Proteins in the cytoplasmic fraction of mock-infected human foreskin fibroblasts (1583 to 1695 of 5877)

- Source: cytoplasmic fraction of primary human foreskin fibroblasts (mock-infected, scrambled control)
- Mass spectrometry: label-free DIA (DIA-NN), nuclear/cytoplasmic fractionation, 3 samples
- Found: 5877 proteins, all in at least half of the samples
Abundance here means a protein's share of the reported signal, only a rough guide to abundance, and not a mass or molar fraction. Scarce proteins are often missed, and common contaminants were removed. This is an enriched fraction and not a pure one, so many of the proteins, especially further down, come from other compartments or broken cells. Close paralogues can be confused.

{"rank": 1583, "gene_name": "RASA1", "protein_name": "Ras GTPase-activating protein 1", "amount (ppm)": 84, "found_in": "3/3"}
{"rank": 1584, "gene_name": "STX4", "protein_name": "Syntaxin-4", "amount (ppm)": 84, "found_in": "3/3"}
{"rank": 1585, "gene_name": "GPAA1", "protein_name": "GPI-anchor transamidase component GPAA1", "amount (ppm)": 84, "found_in": "3/3"}
{"rank": 1586, "gene_name": "SUMF2", "protein_name": "Inactive C-alpha-formylglycine-generating enzyme 2", "amount (ppm)": 84, "found_in": "3/3"}
{"rank": 1587, "gene_name": "ATP2B1", "protein_name": "Plasma membrane calcium-transporting ATPase 1", "amount (ppm)": 84, "found_in": "3/3"}
{"rank": 1588, "gene_name": "CTSC", "protein_name": "Dipeptidyl peptidase 1", "amount (ppm)": 84, "found_in": "3/3"}
{"rank": 1589, "gene_name": "PNP", "protein_name": "Purine nucleoside phosphorylase", "amount (ppm)": 84, "found_in": "3/3"}
{"rank": 1590, "gene_name": "GFUS", "protein_name": "GDP-L-fucose synthase", "amount (ppm)": 84, "found_in": "3/3"}
{"rank": 1591, "gene_name": "RAB32", "protein_name": "Ras-related protein Rab-32", "amount (ppm)": 84, "found_in": "3/3"}
{"rank": 1592, "gene_name": "AP2A2", "protein_name": "AP-2 complex subunit alpha-2", "amount (ppm)": 84, "found_in": "3/3"}
{"rank": 1593, "gene_name": "ADA", "protein_name": "Adenosine deaminase", "amount (ppm)": 84, "found_in": "3/3"}
{"rank": 1594, "gene_name": "ALDH16A1", "protein_name": "Aldehyde dehydrogenase family 16 member A1", "amount (ppm)": 84, "found_in": "3/3"}
{"rank": 1595, "gene_name": "NUMBL", "protein_name": "Numb-like protein", "amount (ppm)": 84, "found_in": "3/3"}
{"rank": 1596, "gene_name": "MTPN", "protein_name": "Myotrophin", "amount (ppm)": 84, "found_in": "3/3"}
{"rank": 1597, "gene_name": "CARS2", "protein_name": "Probable cysteine--tRNA ligase, mitochondrial", "amount (ppm)": 84, "found_in": "3/3"}
{"rank": 1598, "gene_name": "MRPL11", "protein_name": "Large ribosomal subunit protein uL11m", "amount (ppm)": 83, "found_in": "3/3"}
{"rank": 1599, "gene_name": "LSM2", "protein_name": "U6 snRNA-associated Sm-like protein LSm2", "amount (ppm)": 83, "found_in": "3/3"}
{"rank": 1600, "gene_name": "ARHGEF40", "protein_name": "Rho guanine nucleotide exchange factor 40", "amount (ppm)": 83, "found_in": "3/3"}
{"rank": 1601, "gene_name": "PDLIM2", "protein_name": "PDZ and LIM domain protein 2", "amount (ppm)": 83, "found_in": "3/3"}
{"rank": 1602, "gene_name": "MCM5", "protein_name": "DNA replication licensing factor MCM5", "amount (ppm)": 83, "found_in": "3/3"}
{"rank": 1603, "gene_name": "FBL", "protein_name": "rRNA 2'-O-methyltransferase fibrillarin", "amount (ppm)": 83, "found_in": "3/3"}
{"rank": 1604, "gene_name": "COG5", "protein_name": "Conserved oligomeric Golgi complex subunit 5", "amount (ppm)": 83, "found_in": "3/3"}
{"rank": 1605, "gene_name": "ARHGAP17", "protein_name": "Rho GTPase-activating protein 17", "amount (ppm)": 83, "found_in": "3/3"}
{"rank": 1606, "gene_name": "SMARCB1", "protein_name": "SWI/SNF-related matrix-associated actin-dependent regulator of chromatin subfamily B member 1", "amount (ppm)": 83, "found_in": "3/3"}
{"rank": 1607, "gene_name": "COL3A1", "protein_name": "Collagen alpha-1(III) chain", "amount (ppm)": 83, "found_in": "3/3"}
{"rank": 1608, "gene_name": "ATP6V1C1", "protein_name": "V-type proton ATPase subunit C 1", "amount (ppm)": 83, "found_in": "3/3"}
{"rank": 1609, "gene_name": "FAF2", "protein_name": "FAS-associated factor 2", "amount (ppm)": 83, "found_in": "3/3"}
{"rank": 1610, "gene_name": "IGFBP3", "protein_name": "Insulin-like growth factor-binding protein 3", "amount (ppm)": 83, "found_in": "3/3"}
{"rank": 1611, "gene_name": "COPS2", "protein_name": "COP9 signalosome complex subunit 2", "amount (ppm)": 83, "found_in": "3/3"}
{"rank": 1612, "gene_name": "MOB1B/MOB1A", "protein_name": "MOB kinase activator 1B", "amount (ppm)": 83, "found_in": "3/3"}
{"rank": 1613, "gene_name": "NIPSNAP2", "protein_name": "Protein NipSnap homolog 2", "amount (ppm)": 82, "found_in": "3/3"}
{"rank": 1614, "gene_name": "KIFBP", "protein_name": "KIF-binding protein", "amount (ppm)": 82, "found_in": "3/3"}
{"rank": 1615, "gene_name": "NAA15", "protein_name": "N-alpha-acetyltransferase 15, NatA auxiliary subunit", "amount (ppm)": 82, "found_in": "3/3"}
{"rank": 1616, "gene_name": "ERCC1", "protein_name": "DNA excision repair protein ERCC-1", "amount (ppm)": 82, "found_in": "3/3"}
{"rank": 1617, "gene_name": "SRRM2", "protein_name": "Serine/arginine repetitive matrix protein 2", "amount (ppm)": 82, "found_in": "3/3"}
{"rank": 1618, "gene_name": "INPPL1", "protein_name": "Phosphatidylinositol 3,4,5-trisphosphate 5-phosphatase 2", "amount (ppm)": 82, "found_in": "3/3"}
{"rank": 1619, "gene_name": "PHLDB1", "protein_name": "Pleckstrin homology-like domain family B member 1", "amount (ppm)": 82, "found_in": "3/3"}
{"rank": 1620, "gene_name": "WASL", "protein_name": "Actin nucleation-promoting factor WASL", "amount (ppm)": 82, "found_in": "3/3"}
{"rank": 1621, "gene_name": "MBNL1", "protein_name": "Muscleblind-like protein 1", "amount (ppm)": 82, "found_in": "3/3"}
{"rank": 1622, "gene_name": "TMEM97", "protein_name": "Sigma intracellular receptor 2", "amount (ppm)": 82, "found_in": "3/3"}
{"rank": 1623, "gene_name": "CPSF7", "protein_name": "Cleavage and polyadenylation specificity factor subunit 7", "amount (ppm)": 82, "found_in": "3/3"}
{"rank": 1624, "gene_name": "GIGYF2", "protein_name": "GRB10-interacting GYF protein 2", "amount (ppm)": 82, "found_in": "3/3"}
{"rank": 1625, "gene_name": "NAPG", "protein_name": "Gamma-soluble NSF attachment protein", "amount (ppm)": 81, "found_in": "3/3"}
{"rank": 1626, "gene_name": "ALDH4A1", "protein_name": "Delta-1-pyrroline-5-carboxylate dehydrogenase, mitochondrial", "amount (ppm)": 81, "found_in": "3/3"}
{"rank": 1627, "gene_name": "TRAPPC4", "protein_name": "Trafficking protein particle complex subunit 4", "amount (ppm)": 81, "found_in": "3/3"}
{"rank": 1628, "gene_name": "BZW2", "protein_name": "eIF5-mimic protein 1", "amount (ppm)": 81, "found_in": "3/3"}
{"rank": 1629, "gene_name": "POFUT2", "protein_name": "GDP-fucose protein O-fucosyltransferase 2", "amount (ppm)": 81, "found_in": "3/3"}
{"rank": 1630, "gene_name": "TCERG1", "protein_name": "Transcription elongation regulator 1", "amount (ppm)": 81, "found_in": "3/3"}
{"rank": 1631, "gene_name": "CYC1", "protein_name": "Cytochrome c1, heme protein, mitochondrial", "amount (ppm)": 81, "found_in": "3/3"}
{"rank": 1632, "gene_name": "ERGIC1", "protein_name": "Endoplasmic reticulum-Golgi intermediate compartment protein 1", "amount (ppm)": 81, "found_in": "3/3"}
{"rank": 1633, "gene_name": "ACAD9", "protein_name": "Complex I assembly factor ACAD9, mitochondrial", "amount (ppm)": 81, "found_in": "3/3"}
{"rank": 1634, "gene_name": "ERMP1", "protein_name": "Endoplasmic reticulum metallopeptidase 1", "amount (ppm)": 81, "found_in": "3/3"}
{"rank": 1635, "gene_name": "TM9SF4", "protein_name": "Transmembrane 9 superfamily member 4", "amount (ppm)": 81, "found_in": "3/3"}
{"rank": 1636, "gene_name": "SPR", "protein_name": "Sepiapterin reductase", "amount (ppm)": 81, "found_in": "3/3"}
{"rank": 1637, "gene_name": "TTC39C", "protein_name": "Tetratricopeptide repeat protein 39C", "amount (ppm)": 81, "found_in": "3/3"}
{"rank": 1638, "gene_name": "SUPT16H", "protein_name": "FACT complex subunit SPT16", "amount (ppm)": 80, "found_in": "3/3"}
{"rank": 1639, "gene_name": "ABCF2", "protein_name": "ATP-binding cassette sub-family F member 2", "amount (ppm)": 80, "found_in": "3/3"}
{"rank": 1640, "gene_name": "GORASP2", "protein_name": "Golgi reassembly-stacking protein 2", "amount (ppm)": 80, "found_in": "3/3"}
{"rank": 1641, "gene_name": "PYGL", "protein_name": "Glycogen phosphorylase, liver form", "amount (ppm)": 80, "found_in": "3/3"}
{"rank": 1642, "gene_name": "CIRBP", "protein_name": "Cold-inducible RNA-binding protein", "amount (ppm)": 80, "found_in": "3/3"}
{"rank": 1643, "gene_name": "CUL4A", "protein_name": "Cullin-4A", "amount (ppm)": 80, "found_in": "3/3"}
{"rank": 1644, "gene_name": "ERC1", "protein_name": "ELKS/Rab6-interacting/CAST family member 1", "amount (ppm)": 80, "found_in": "3/3"}
{"rank": 1645, "gene_name": "STAT3", "protein_name": "Signal transducer and activator of transcription 3", "amount (ppm)": 80, "found_in": "3/3"}
{"rank": 1646, "gene_name": "MDN1", "protein_name": "Midasin", "amount (ppm)": 80, "found_in": "2/3"}
{"rank": 1647, "gene_name": "DAZAP1", "protein_name": "DAZ-associated protein 1", "amount (ppm)": 80, "found_in": "3/3"}
{"rank": 1648, "gene_name": "IMPA1", "protein_name": "Inositol monophosphatase 1", "amount (ppm)": 79, "found_in": "3/3"}
{"rank": 1649, "gene_name": "CZIB", "protein_name": "CXXC motif containing zinc binding protein", "amount (ppm)": 79, "found_in": "3/3"}
{"rank": 1650, "gene_name": "ATAD3B/ATAD3A", "protein_name": "ATPase family AAA domain-containing protein 3B", "amount (ppm)": 79, "found_in": "3/3"}
{"rank": 1651, "gene_name": "DBI", "protein_name": "Acyl-CoA-binding protein", "amount (ppm)": 79, "found_in": "3/3"}
{"rank": 1652, "gene_name": "CNOT1", "protein_name": "CCR4-NOT transcription complex subunit 1", "amount (ppm)": 79, "found_in": "3/3"}
{"rank": 1653, "gene_name": "PYCR2", "protein_name": "Pyrroline-5-carboxylate reductase 2", "amount (ppm)": 79, "found_in": "3/3"}
{"rank": 1654, "gene_name": "RHEB", "protein_name": "GTP-binding protein Rheb", "amount (ppm)": 79, "found_in": "3/3"}
{"rank": 1655, "gene_name": "EMC2", "protein_name": "ER membrane protein complex subunit 2", "amount (ppm)": 79, "found_in": "3/3"}
{"rank": 1656, "gene_name": "CRKL", "protein_name": "Crk-like protein", "amount (ppm)": 79, "found_in": "3/3"}
{"rank": 1657, "gene_name": "NDUFC2", "protein_name": "NADH dehydrogenase [ubiquinone] 1 subunit C2", "amount (ppm)": 79, "found_in": "3/3"}
{"rank": 1658, "gene_name": "DCAF7", "protein_name": "DDB1- and CUL4-associated factor 7", "amount (ppm)": 79, "found_in": "3/3"}
{"rank": 1659, "gene_name": "SLMAP", "protein_name": "Sarcolemmal membrane-associated protein", "amount (ppm)": 79, "found_in": "2/3"}
{"rank": 1660, "gene_name": "TPRG1L", "protein_name": "Tumor protein p63-regulated gene 1-like protein", "amount (ppm)": 79, "found_in": "3/3"}
{"rank": 1661, "gene_name": "TMBIM1", "protein_name": "Protein lifeguard 3", "amount (ppm)": 79, "found_in": "3/3"}
{"rank": 1662, "gene_name": "RAD23A", "protein_name": "UV excision repair protein RAD23 homolog A", "amount (ppm)": 79, "found_in": "3/3"}
{"rank": 1663, "gene_name": "YTHDF3", "protein_name": "YTH domain-containing family protein 3", "amount (ppm)": 79, "found_in": "3/3"}
{"rank": 1664, "gene_name": "SEC24A", "protein_name": "Protein transport protein Sec24A", "amount (ppm)": 78, "found_in": "3/3"}
{"rank": 1665, "gene_name": "GCLM", "protein_name": "Glutamate--cysteine ligase regulatory subunit", "amount (ppm)": 78, "found_in": "3/3"}
{"rank": 1666, "gene_name": "PLIN2", "protein_name": "Perilipin-2", "amount (ppm)": 78, "found_in": "3/3"}
{"rank": 1667, "gene_name": "ECHDC1", "protein_name": "Ethylmalonyl-CoA decarboxylase", "amount (ppm)": 78, "found_in": "3/3"}
{"rank": 1668, "gene_name": "SPATA20", "protein_name": "Spermatogenesis-associated protein 20", "amount (ppm)": 78, "found_in": "3/3"}
{"rank": 1669, "gene_name": "EIF4G3", "protein_name": "Eukaryotic translation initiation factor 4 gamma 3", "amount (ppm)": 78, "found_in": "3/3"}
{"rank": 1670, "gene_name": "VPS35L", "protein_name": "VPS35 endosomal protein-sorting factor-like", "amount (ppm)": 78, "found_in": "3/3"}
{"rank": 1671, "gene_name": "RRAS2", "protein_name": "Ras-related protein R-Ras2", "amount (ppm)": 78, "found_in": "3/3"}
{"rank": 1672, "gene_name": "PPOX", "protein_name": "Protoporphyrinogen oxidase", "amount (ppm)": 78, "found_in": "3/3"}
{"rank": 1673, "gene_name": "UBQLN2", "protein_name": "Ubiquilin-2", "amount (ppm)": 78, "found_in": "3/3"}
{"rank": 1674, "gene_name": "RAB3GAP2", "protein_name": "Rab3 GTPase-activating protein non-catalytic subunit", "amount (ppm)": 78, "found_in": "3/3"}
{"rank": 1675, "gene_name": "IDE", "protein_name": "Insulin-degrading enzyme", "amount (ppm)": 77, "found_in": "3/3"}
{"rank": 1676, "gene_name": "UCK2", "protein_name": "Uridine-cytidine kinase 2", "amount (ppm)": 77, "found_in": "3/3"}
{"rank": 1677, "gene_name": "ACSL1", "protein_name": "Long-chain-fatty-acid--CoA ligase 1", "amount (ppm)": 77, "found_in": "3/3"}
{"rank": 1678, "gene_name": "VPS26B", "protein_name": "Vacuolar protein sorting-associated protein 26B", "amount (ppm)": 77, "found_in": "3/3"}
{"rank": 1679, "gene_name": "SORBS3", "protein_name": "Vinexin", "amount (ppm)": 77, "found_in": "3/3"}
{"rank": 1680, "gene_name": "UQCR10", "protein_name": "Cytochrome b-c1 complex subunit 9", "amount (ppm)": 77, "found_in": "3/3"}
{"rank": 1681, "gene_name": "SPATS2L", "protein_name": "SPATS2-like protein", "amount (ppm)": 77, "found_in": "3/3"}
{"rank": 1682, "gene_name": "DKC1", "protein_name": "H/ACA ribonucleoprotein complex subunit DKC1", "amount (ppm)": 77, "found_in": "3/3"}
{"rank": 1683, "gene_name": "MMS19", "protein_name": "MMS19 nucleotide excision repair protein homolog", "amount (ppm)": 77, "found_in": "3/3"}
{"rank": 1684, "gene_name": "API5", "protein_name": "Apoptosis inhibitor 5", "amount (ppm)": 77, "found_in": "3/3"}
{"rank": 1685, "gene_name": "ALDH1B1", "protein_name": "Aldehyde dehydrogenase X, mitochondrial", "amount (ppm)": 77, "found_in": "3/3"}
{"rank": 1686, "gene_name": "ARL3", "protein_name": "ADP-ribosylation factor-like protein 3", "amount (ppm)": 77, "found_in": "3/3"}
{"rank": 1687, "gene_name": "DNPH1", "protein_name": "5-hydroxymethyl-dUMP N-hydrolase", "amount (ppm)": 77, "found_in": "3/3"}
{"rank": 1688, "gene_name": "SAR1B", "protein_name": "Small COPII coat GTPase SAR1B", "amount (ppm)": 77, "found_in": "3/3"}
{"rank": 1689, "gene_name": "SLC35B2", "protein_name": "Adenosine 3'-phospho 5'-phosphosulfate transporter 1", "amount (ppm)": 77, "found_in": "3/3"}
{"rank": 1690, "gene_name": "NDUFS5", "protein_name": "NADH dehydrogenase [ubiquinone] iron-sulfur protein 5", "amount (ppm)": 77, "found_in": "3/3"}
{"rank": 1691, "gene_name": "GSDME", "protein_name": "Gasdermin-E", "amount (ppm)": 77, "found_in": "3/3"}
{"rank": 1692, "gene_name": "DYSF/MYOF", "protein_name": "Dysferlin", "amount (ppm)": 77, "found_in": "3/3"}
{"rank": 1693, "gene_name": "ADH1B", "protein_name": "All-trans-retinol dehydrogenase [NAD(+)] ADH1B", "amount (ppm)": 77, "found_in": "3/3"}
{"rank": 1694, "gene_name": "SLC17A5", "protein_name": "Sialin", "amount (ppm)": 77, "found_in": "3/3"}
{"rank": 1695, "gene_name": "SLK", "protein_name": "STE20-like serine/threonine-protein kinase", "amount (ppm)": 77, "found_in": "3/3"}